2-Formamidobenzoic acid

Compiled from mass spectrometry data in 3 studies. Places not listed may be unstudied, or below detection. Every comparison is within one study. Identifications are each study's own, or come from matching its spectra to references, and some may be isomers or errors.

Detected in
fruit (Eriobotrya japonica): 1 study
feces (Homo sapiens): 1 study
liver (Macaca fascicularis): 1 study
blood serum (Macaca fascicularis): 1 study
hepatic portal vein serum (Macaca fascicularis): 1 study